## Proteins captured by a p62 nanobody from human Huh7 hepatoma cell lysate, compared with beads alone

A His-tagged single-domain antibody (nanobody) that binds the ubiquitin-associated (UBA) domain of p62 was used as bait. It was added to lysates of the human hepatoma line Huh7 and captured on anti-His magnetic beads, and the proteins retained were compared with those bound by beads carrying no nanobody. p62, also called SQSTM1, is an autophagy cargo receptor. It binds ubiquitinated cargo through its UBA domain, binds LC3-family proteins on autophagosomes, and self-oligomerizes through its PB1 domain.

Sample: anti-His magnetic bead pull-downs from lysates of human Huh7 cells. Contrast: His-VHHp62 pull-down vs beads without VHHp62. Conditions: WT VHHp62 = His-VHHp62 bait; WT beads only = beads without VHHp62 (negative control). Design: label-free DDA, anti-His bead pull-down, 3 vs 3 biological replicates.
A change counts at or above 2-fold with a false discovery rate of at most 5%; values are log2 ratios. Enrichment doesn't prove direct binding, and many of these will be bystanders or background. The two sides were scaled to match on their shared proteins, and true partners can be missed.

Of 2018 proteins tested, 192 were enriched.

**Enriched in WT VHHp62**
symbol	name	log2_fold_change
NIPSNAP2	Protein NipSnap homolog 2	+11.0
TMEM160	Transmembrane protein 160	+9.1
SQSTM1	Sequestosome-1	+9.1
MVP	Major vault protein	+7.5
NIPSNAP1	Protein NipSnap homolog 1	+7.3
FTH1	Ferritin heavy chain	+6.1
FTL	Ferritin light chain	+5.0
GPC6	Glypican-6	+4.3
PRKCI	Protein kinase C iota type	+4.1
IKBIP	Inhibitor of nuclear factor kappa-B kinase-interacting protein	+4.0
MRPS22	Small ribosomal subunit protein mS22	+3.8
MRPS34	Small ribosomal subunit protein mS34	+3.5
NUP214	Nuclear pore complex protein Nup214	+3.2
SON	Protein SON	+3.2
NSUN2	RNA cytosine C(5)-methyltransferase NSUN2	+3.1
SAMM50	Sorting and assembly machinery component 50 homolog	+3.0
PDS5B	Sister chromatid cohesion protein PDS5 homolog B	+3.0
CYB5R1	NADH-cytochrome b5 reductase 1	+2.9
MRPS25	Small ribosomal subunit protein mS25	+2.9
MSH6	DNA mismatch repair protein Msh6	+2.9
ADI1	Acireductone dioxygenase	+2.8
GBF1	Golgi-specific brefeldin A-resistance guanine nucleotide exchange factor 1	+2.7
MDN1	Midasin	+2.6
MAP1LC3B/MAP1LC3B2	Microtubule-associated protein 1 light chain 3 beta	+2.5
BZW1	eIF5-mimic protein 2	+2.5
PSIP1	PC4 and SFRS1-interacting protein	+2.5
NDUFA4	Cytochrome c oxidase subunit NDUFA4	+2.5
NDUFA12	NADH dehydrogenase [ubiquinone] 1 alpha subcomplex subunit 12	+2.5
MTOR	Serine/threonine-protein kinase mTOR	+2.5
UBR4	E3 ubiquitin-protein ligase UBR4	+2.5
IMP3	U3 small nucleolar ribonucleoprotein protein IMP3	+2.5
TMX1	Thioredoxin-related transmembrane protein 1	+2.5
TJP2	Tight junction protein 2	+2.5
EIF5B	Eukaryotic translation initiation factor 5B	+2.4
PGRMC2	Membrane-associated progesterone receptor component 2	+2.4
MAN1A1	Mannosyl-oligosaccharide 1,2-alpha-mannosidase IA	+2.4
ASF1A	Histone chaperone ASF1A	+2.4
CASP6	Caspase-6	+2.4
GNAI2/GNAI1	Guanine nucleotide-binding protein G(i) subunit alpha-2	+2.3
AGR2	Anterior gradient protein 2 homolog	+2.3
H2AC6/H2AC25/H2AC4	Histone H2A type 1-C	+2.2
RFC2	Replication factor C subunit 2	+2.2
BAG6	Large proline-rich protein BAG6	+2.2
CDC42	Cell division control protein 42 homolog	+2.2
DUSP11	RNA/RNP complex-1-interacting phosphatase	+2.2
RPL10A	Large ribosomal subunit protein uL1	+2.1
TRIM26	Tripartite motif-containing protein 26	+2.1
BRI3BP	BRI3-binding protein	+2.1
COMT	Catechol O-methyltransferase	+2.1
EML4	Echinoderm microtubule-associated protein-like 4	+2.1
ERLIN1	Erlin-1	+2.1
RECQL	ATP-dependent DNA helicase Q1	+2.1
KIF5B	Kinesin-1 heavy chain	+2.0
PTRH2	Peptidyl-tRNA hydrolase 2, mitochondrial	+2.0
GNB2/GNB4	Guanine nucleotide-binding protein G(I)/G(S)/G(T) subunit beta-2	+2.0
ACTB	Actin, cytoplasmic 1	+2.0
IMMT	MICOS complex subunit MIC60	+2.0
DNAJB6/DNAJB3	DnaJ homolog subfamily B member 6	+2.0
NDUFA9	NADH dehydrogenase [ubiquinone] 1 alpha subcomplex subunit 9, mitochondrial	+2.0
PTGES3	Prostaglandin E synthase 3	+1.9
BAG2	BAG family molecular chaperone regulator 2	+1.9
ARMCX3	Armadillo repeat-containing X-linked protein 3	+1.9
PSMC6	26S proteasome regulatory subunit 10B	+1.9
NBAS	NBAS subunit of NRZ tethering complex	+1.9
DTYMK	Thymidylate kinase	+1.9
MYH11	Myosin-11	+1.9
HTATIP2	Protein HTATIP2	+1.9
SNX3	Sorting nexin-3	+1.9
AGRN	Agrin	+1.9
NOL9	Polynucleotide 5'-hydroxyl-kinase NOL9	+1.9
RAD50	DNA repair protein RAD50	+1.9
SLC39A7	Zinc transporter SLC39A7	+1.8
CBX3	Chromobox protein homolog 3	+1.8
RPS15	Small ribosomal subunit protein uS19	+1.8
PGK1	Phosphoglycerate kinase 1	+1.8
MRPS17	Small ribosomal subunit protein uS17m	+1.8
MYO5B	Unconventional myosin-Vb	+1.8
MDK	Midkine	+1.8
IPO7	Importin-7	+1.8
DSP	Desmoplakin	+1.8
INHBE	Inhibin beta E chain	+1.8
ERP44	Endoplasmic reticulum resident protein 44	+1.8
PSMD14	26S proteasome non-ATPase regulatory subunit 14	+1.7
EIF1AX/EIF1AY	Eukaryotic translation initiation factor 1A, X-chromosomal	+1.7
EIF3M	Eukaryotic translation initiation factor 3 subunit M	+1.7
POLR2B	DNA-directed RNA polymerase II subunit RPB2	+1.7
RRP12	RRP12-like protein	+1.7
GCN1	Stalled ribosome sensor GCN1	+1.6
LDHB	L-lactate dehydrogenase B chain	+1.6
CSDE1	Cold shock domain-containing protein E1	+1.6
CHCHD3	MICOS complex subunit MIC19	+1.6
MRPS31	Small ribosomal subunit protein mS31	+1.6
ACACA	Acetyl-CoA carboxylase 1	+1.6
DNAJC13	DnaJ homolog subfamily C member 13	+1.6
CHKA	Choline kinase alpha	+1.6
DDX52	Probable ATP-dependent RNA helicase DDX52	+1.6
RRAS2	Ras-related protein R-Ras2	+1.5
HUWE1	E3 ubiquitin-protein ligase HUWE1	+1.5
PSPH	Phosphoserine phosphatase	+1.5
GPD2	Glycerol-3-phosphate dehydrogenase, mitochondrial	+1.5
DNAJC3	DnaJ homolog subfamily C member 3	+1.5
MT-CO2	Cytochrome c oxidase subunit 2	+1.5
SPTBN2	Spectrin beta chain, non-erythrocytic 2	+1.5
RPL30	Large ribosomal subunit protein eL30	+1.5
ABCF1	ATP-binding cassette sub-family F member 1	+1.5
GPC3	Glypican-3	+1.5
POLR1C	DNA-directed RNA polymerases I and III subunit RPAC1	+1.4
H2AZ2/H2AZ1	Histone H2A.V	+1.4
RFC3	Replication factor C subunit 3	+1.4
FADS2	Acyl-CoA 6-desaturase	+1.4
SSB	Lupus La protein	+1.4
PSMB4	Proteasome subunit beta type-4	+1.4
DECR1	2,4-dienoyl-CoA reductase [(3E)-enoyl-CoA-producing], mitochondrial	+1.4
TPM2	Tropomyosin beta chain	+1.4
TMEM109	Voltage-gated monoatomic cation channel TMEM109	+1.4
COASY	Bifunctional coenzyme A synthase	+1.4
PRPS1/PRPS1L1/PRPS2	Ribose-phosphate pyrophosphokinase 1	+1.4
MYBBP1A	Myb-binding protein 1A	+1.3
CGN	Cingulin	+1.3
DDX47	Probable ATP-dependent RNA helicase DDX47	+1.3
TOP2A	DNA topoisomerase 2-alpha	+1.3
RFC5	Replication factor C subunit 5	+1.3
FLNC	Filamin-C	+1.3
MYO5C	Unconventional myosin-Vc	+1.3
PDHB	Pyruvate dehydrogenase E1 component subunit beta, mitochondrial	+1.3
MYO5A	Unconventional myosin-Va	+1.3
IQGAP2	Ras GTPase-activating-like protein IQGAP2	+1.3
SLC25A10	Mitochondrial dicarboxylate carrier	+1.3
MIF	Macrophage migration inhibitory factor	+1.2
DYNC1H1	Cytoplasmic dynein 1 heavy chain 1	+1.2
AURKAIP1	Small ribosomal subunit protein mS38	+1.2
SCCPDH	Saccharopine dehydrogenase-like oxidoreductase	+1.2
ACSL4	Long-chain-fatty-acid--CoA ligase 4	+1.2
TMEM43	Transmembrane protein 43	+1.2
SMC2	Structural maintenance of chromosomes protein 2	+1.2
RPL5	Large ribosomal subunit protein uL18	+1.2
ORMDL1/ORMDL2	ORM1-like protein 1	+1.2
SACM1L	Phosphatidylinositol-3-phosphatase SAC1	+1.2
VWA8	von Willebrand factor A domain-containing protein 8	+1.2
DCTN3	Dynactin subunit 3	+1.2
PSMC2	26S proteasome regulatory subunit 7	+1.2
HAX1	HCLS1-associated protein X-1	+1.2
NIP7	60S ribosome subunit biogenesis protein NIP7 homolog	+1.2
CPS1	Carbamoyl-phosphate synthase [ammonia], mitochondrial	+1.1
FKBP11	Peptidyl-prolyl cis-trans isomerase FKBP11	+1.1
PSMC4	26S proteasome regulatory subunit 6B	+1.1
POR	NADPH--cytochrome P450 reductase	+1.1
TMPO	Lamina-associated polypeptide 2, isoform alpha	+1.1
TMED10	Transmembrane emp24 domain-containing protein 10	+1.1
RAB7A	Ras-related protein Rab-7a	+1.1
PSMD12	26S proteasome non-ATPase regulatory subunit 12	+1.1
NUBPL	Iron-sulfur cluster transfer protein NUBPL	+1.1
RAP1B/RAP1BL/RAP1A	Ras-related protein Rap-1b	+1.1
EIF6	Eukaryotic translation initiation factor 6	+1.1
APRT	Adenine phosphoribosyltransferase	+1.1
RPS27A/UBA52/UBB/…	Ubiquitin-ribosomal protein eS31 fusion protein	+1.1
BAX	Apoptosis regulator BAX	+1.1
NDUFS3	NADH dehydrogenase [ubiquinone] iron-sulfur protein 3, mitochondrial	+1.1
NASP	Nuclear autoantigenic sperm protein	+1.1
ALG5	Dolichyl-phosphate beta-glucosyltransferase	+1.1
MYH14	Myosin-14	+1.1
MAPK1	Mitogen-activated protein kinase 1	+1.1
HDLBP	Vigilin	+1.0
RDH11	Retinol dehydrogenase 11	+1.0
SRPRB	Signal recognition particle receptor subunit beta	+1.0
PRKDC	DNA-dependent protein kinase catalytic subunit	+1.0
MYO18A	Unconventional myosin-XVIIIa	+1.0
FN1	Fibronectin	+1.0
TPM1	Tropomyosin alpha-1 chain	+1.0
ATP5PB	ATP synthase peripheral stalk subunit b, mitochondrial	+1.0

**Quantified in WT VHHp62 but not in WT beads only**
gene	name	replicates_detected
NBR1	Next to BRCA1 gene 1 protein	3/3
MRPS18B	Small ribosomal subunit protein mS40	3/3
MRPS16	Small ribosomal subunit protein bS16m	3/3
SNX16	Sorting nexin-16	3/3
GET3	ATPase GET3	3/3
MYADM	Myeloid-associated differentiation marker	3/3
ATP1B1	Sodium/potassium-transporting ATPase subunit beta-1	3/3
MRPS14	Small ribosomal subunit protein uS14m	3/3
ACIN1	Apoptotic chromatin condensation inducer in the nucleus	3/3
COX4I1	Cytochrome c oxidase subunit 4 isoform 1, mitochondrial	3/3
DCAF13	DDB1- and CUL4-associated factor 13	3/3
UBE2M	NEDD8-conjugating enzyme Ubc12	3/3
NAXD	ATP-dependent (S)-NAD(P)H-hydrate dehydratase	3/3
CHCHD6	MICOS complex subunit MIC25	3/3
RPA1	Replication protein A 70 kDa DNA-binding subunit	3/3
XPNPEP3	Xaa-Pro aminopeptidase 3	3/3
HLTF	Helicase-like transcription factor	3/3
NDUFAF4	NADH dehydrogenase [ubiquinone] 1 alpha subcomplex assembly factor 4	3/3
RABL3	Rab-like protein 3	3/3
HDAC6	Protein deacetylase HDAC6	3/3
JUP	Junction plakoglobin	3/3
NANS	N-acetylneuraminate-9-phosphate synthase	3/3

p62 is among the most strongly enriched proteins, together with its partner receptor NBR1 (detected only with the nanobody), the mitophagy-associated proteins NIPSNAP1 and NIPSNAP2, and both ferritin chains. The autophagosome protein LC3B is also enriched, but more modestly. These fit the p62 interaction network and its roles in selective autophagy. Because this is an affinity capture measured against a bead-only control, enrichment reflects binding to the bait complex rather than cellular abundance, and some enriched proteins, such as mitochondrial ribosome subunits, may be indirect or nonspecific binders.